# Xanthosine (entries 1 to 193 of 386)

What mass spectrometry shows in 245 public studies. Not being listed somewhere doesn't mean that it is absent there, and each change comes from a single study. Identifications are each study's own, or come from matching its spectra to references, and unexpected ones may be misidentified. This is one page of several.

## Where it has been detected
- liver (Mus musculus) [30 studies]
- blood serum (Mus musculus) [21 studies]
- blood plasma (Homo sapiens) [16 studies]
- blood plasma (Mus musculus) [12 studies]
- heart (Mus musculus) [11 studies]
- urine (Homo sapiens) [9 studies]
- infected red blood cells (Plasmodium falciparum with Homo sapiens) [9 studies]
- kidney (Mus musculus) [8 studies]
- blood serum (Homo sapiens) [7 studies]
- feces (Homo sapiens) [7 studies]
- K562 cells (Homo sapiens) [6 studies]
- lung (Mus musculus) [6 studies]
- cecal contents (Mus musculus) [5 studies]
- skeletal muscle (Mus musculus) [4 studies]
- feces (Mus musculus) [4 studies]
- liver (Rattus norvegicus) [4 studies]
- skeletal muscle (Bos taurus) [3 studies]
- liver (Homo sapiens) [3 studies]
- left ventricle (Homo sapiens) [3 studies]
- cerebrospinal fluid (Mus musculus) [3 studies]
- spleen (Mus musculus) [3 studies]
- brain (Mus musculus) [3 studies]
- blood plasma (Rattus norvegicus) [3 studies]
- larva (Danio rerio) [2 studies]
- breast cancer cell lines (Homo sapiens) [2 studies]
- kidney cancer cell lines (Homo sapiens) [2 studies]
- liver cancer cell lines (Homo sapiens) [2 studies]
- prostate cancer cell lines (Homo sapiens) [2 studies]
- pancreas (Homo sapiens) [2 studies]
- fibroblasts (Homo sapiens) [2 studies]
- cerebrospinal fluid (Homo sapiens) [2 studies]
- saliva (Homo sapiens) [2 studies]
- red blood cells (Homo sapiens) [2 studies]
- right ventricle (Homo sapiens) [2 studies]
- MDA-MB-231 cells (Homo sapiens) [2 studies]
- CD8+ T cells (Mus musculus) [2 studies]
- cecum (Mus musculus) [2 studies]
- urine (Mus musculus) [2 studies]
- colon contents (Mus musculus) [2 studies]
- heart (Rattus norvegicus) [2 studies]
- blood serum (Rattus norvegicus) [2 studies]
- hippocampus (Rattus norvegicus) [2 studies]
- right ventricle (Rattus norvegicus) [2 studies]
- cultured cells (Saccharomyces cerevisiae) [2 studies]
- feces (microbial community with Homo sapiens) [2 studies]
- eggs (Aedes albopictus) [1 study]
- edible part (Allium cepa) [1 study]
- merozoites (Babesia divergens) [1 study]
- edible part (Beta vulgaris) [1 study]
- blood plasma (Bos taurus) [1 study]
- uterine fluid (Bos taurus) [1 study]
- duodenum (Canis lupus familiaris) [1 study]
- ileum (Canis lupus familiaris) [1 study]
- colon (Canis lupus familiaris) [1 study]
- rectum (Canis lupus familiaris) [1 study]
- MDCK cells (Canis lupus familiaris) [1 study]
- edible part (Cicer arietinum) [1 study]
- mother bulb (Corydalis yanhusuo) [1 study]
- son bulb (Corydalis yanhusuo) [1 study]
- embryo (Danio rerio) [1 study]
- edible part (Daucus carota) [1 study]
- whole body (Drosophila melanogaster) [1 study]
- head (Drosophila melanogaster) [1 study]
- whole body (Drosophila pseudoobscura) [1 study]
- whole body (Drosophila sechellia) [1 study]
- whole body (Drosophila simulans) [1 study]
- fruit (Eriobotrya japonica) [1 study]
- cultured cells (Fusobacterium nucleatum) [1 study]
- edible part (Glycine max) [1 study]
- autonomic ganglia cancer cell lines (Homo sapiens) [1 study]
- biliary tract cancer cell lines (Homo sapiens) [1 study]
- bone cancer cell lines (Homo sapiens) [1 study]
- central nervous system cancer cell lines (Homo sapiens) [1 study]
- endometrium cancer cell lines (Homo sapiens) [1 study]
- haematopoietic and lymphoid cancer cell lines (Homo sapiens) [1 study]
- large intestine cancer cell lines (Homo sapiens) [1 study]
- lung cancer cell lines (Homo sapiens) [1 study]
- esophagus cancer cell lines (Homo sapiens) [1 study]
- ovary cancer cell lines (Homo sapiens) [1 study]
- pancreas cancer cell lines (Homo sapiens) [1 study]
- pleura cancer cell lines (Homo sapiens) [1 study]
- salivary gland cancer cell lines (Homo sapiens) [1 study]
- skin cancer cell lines (Homo sapiens) [1 study]
- soft tissue cancer cell lines (Homo sapiens) [1 study]
- stomach cancer cell lines (Homo sapiens) [1 study]
- thyroid cancer cells (Homo sapiens) [1 study]
- upper aerodigestive tract cancer cell lines (Homo sapiens) [1 study]
- urinary tract cancer cells (Homo sapiens) [1 study]
- keratinocytes (Homo sapiens) [1 study]
- melanoma cells (Homo sapiens) [1 study]
- sputum (Homo sapiens) [1 study]
- pancreatic cyst fluid (Homo sapiens) [1 study]
- AML cell lines (Homo sapiens) [1 study]
- B-cell ALL cell lines (Homo sapiens) [1 study]
- B-cell lymphoma cell lines (Homo sapiens) [1 study]
- CML cell lines (Homo sapiens) [1 study]
- Ewing sarcoma cell lines (Homo sapiens) [1 study]
- T-cell ALL cell lines (Homo sapiens) [1 study]
- T-cell lymphoma cell lines (Homo sapiens) [1 study]
- bile duct cancer cell lines (Homo sapiens) [1 study]
- chondrosarcoma cell lines (Homo sapiens) [1 study]
- colorectal cancer cell lines (Homo sapiens) [1 study]
- endometrial cancer cell lines (Homo sapiens) [1 study]
- esophageal cancer cell lines (Homo sapiens) [1 study]
- giant cell tumor cells (Homo sapiens) [1 study]
- glioma cells (Homo sapiens) [1 study]
- other leukemia cell lines (Homo sapiens) [1 study]
- NSCLC cell lines (Homo sapiens) [1 study]
- small cell lung cancer cells (Homo sapiens) [1 study]
- Burkitt lymphoma cell lines (Homo sapiens) [1 study]
- diffuse large B-cell lymphoma cell lines (Homo sapiens) [1 study]
- Hodgkin lymphoma cell lines (Homo sapiens) [1 study]
- medulloblastoma cell lines (Homo sapiens) [1 study]
- melanoma cell lines (Homo sapiens) [1 study]
- mesothelioma cell lines (Homo sapiens) [1 study]
- multiple myeloma cells (Homo sapiens) [1 study]
- neuroblastoma cell lines (Homo sapiens) [1 study]
- osteosarcoma cell lines (Homo sapiens) [1 study]
- ovarian cancer cell lines (Homo sapiens) [1 study]
- pancreatic cancer cell lines (Homo sapiens) [1 study]
- blood serum (Homo sapiens with Plasmodium falciparum) [1 study]
- jejunum lumen (Homo sapiens) [1 study]
- HaCaT cells (Homo sapiens) [1 study]
- HOG cells (Homo sapiens) [1 study]
- U2OS cells (Homo sapiens) [1 study]
- intestinal lumen (Homo sapiens) [1 study]
- stool (Homo sapiens) [1 study]
- blood (Homo sapiens) [1 study]
- thyroid (Homo sapiens) [1 study]
- cerebellum (Homo sapiens) [1 study]
- inferior temporal gyrus (Homo sapiens) [1 study]
- CAL-120 cells (Homo sapiens) [1 study]
- HCC1806 cells (Homo sapiens) [1 study]
- Hs 578T cells (Homo sapiens) [1 study]
- MCF7 cells (Homo sapiens) [1 study]
- MDA-MB-468 cells (Homo sapiens) [1 study]
- SUM159PT cells (Homo sapiens) [1 study]
- BT-474 cells (Homo sapiens) [1 study]
- pulmonary artery smooth muscle cells (Homo sapiens) [1 study]
- A549 cells (Homo sapiens) [1 study]
- MIA PaCa-2 cells (Homo sapiens) [1 study]
- HEK293 cells (Homo sapiens) [1 study]
- iPSC-derived microglia (Homo sapiens) [1 study]
- SEM cells (Homo sapiens) [1 study]
- vitreous humor (Homo sapiens) [1 study]
- red blood cells (Homo sapiens with Babesia divergens) [1 study]
- IMR-90 cells (Homo sapiens) [1 study]
- HEK293T cells (Homo sapiens) [1 study]
- clear cell renal cell carcinoma (Homo sapiens) [1 study]
- kidney (Homo sapiens) [1 study]
- right atrium (Homo sapiens) [1 study]
- cerebral cortex (Homo sapiens) [1 study]
- lymphoblastoid cell lines (Homo sapiens) [1 study]
- iPSC-derived forebrain neurons (Homo sapiens) [1 study]
- iPSC-derived forebrain excitatory neurons (Homo sapiens) [1 study]
- PC-3 cells (Homo sapiens) [1 study]
- edible part (Lactuca sativa) [1 study]
- liver (Macaca fascicularis) [1 study]
- blood serum (Macaca fascicularis) [1 study]
- hepatic portal vein serum (Macaca fascicularis) [1 study]
- edible part (Malus domestica) [1 study]
- pupa (Megachile rotundata) [1 study]
- juvenile (Metacarcinus magister) [1 study]
- epididymal white adipose tissue (Mus musculus) [1 study]
- hindbrain (Mus musculus) [1 study]
- feces (Mus musculus with Bacteroides acidifaciens) [1 study]
- feces (Mus musculus with Clostridia) [1 study]
- feces (Mus musculus with Escherichia coli) [1 study]
- glioblastoma neurospheres (Mus musculus) [1 study]
- placenta (Mus musculus) [1 study]
- hypothalamus (Mus musculus) [1 study]
- nucleus accumbens (Mus musculus) [1 study]
- soft tissue sarcoma (Mus musculus) [1 study]
- blood serum (Mus musculus with Bacteroides thetaiotaomicron) [1 study]
- blood serum (Mus musculus with Clostridium sporogenes) [1 study]
- blood serum (Mus musculus with Anaerostipes sp.) [1 study]
- blood serum (Mus musculus with Citrobacter portucalensis) [1 study]
- urine (Mus musculus with Anaerostipes sp.) [1 study]
- urine (Mus musculus with Citrobacter portucalensis) [1 study]
- blood plasma (Mus musculus with Plasmodium chabaudi) [1 study]
- stress erythroid progenitors (Mus musculus) [1 study]
- skeletal muscle (tibialis anterior) (Mus musculus) [1 study]
- 4T1 cells (Mus musculus) [1 study]
- cecum (Mus musculus with Escherichia coli) [1 study]
- hematopoietic stem and progenitor cells (Mus musculus) [1 study]
- tumor-infiltrating neutrophils (Mus musculus) [1 study]
- cecum (Mus musculus with microbial community) [1 study]
- intestinal epithelial cells (Mus musculus) [1 study]
- kidney epithelial cells (Mus musculus) [1 study]
- heart ventricle (Mus musculus) [1 study]
- subcutaneous adipose tissue (Mus musculus) [1 study]
- spleen B cells (Mus musculus) [1 study]
- hypothalamus neurons (Mus musculus) [1 study]